## VMP1 (Vacuole membrane protein 1) in Bos taurus

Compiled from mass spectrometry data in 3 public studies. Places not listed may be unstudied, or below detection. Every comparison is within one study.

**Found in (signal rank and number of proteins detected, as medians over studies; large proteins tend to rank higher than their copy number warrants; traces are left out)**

granulosa cells | no. 2500 of 4100 (1 study)
myoblasts | no. 3000 of 4800 (1 study)
kidney | no. 3400 of 5200 (1 study)

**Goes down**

primary bovine myoblast lines derived from skeletal muscle and expanded in culture; conventional differentiation medium vs undifferentiated myoblasts in myoblast medium: 1.5-fold (n=2)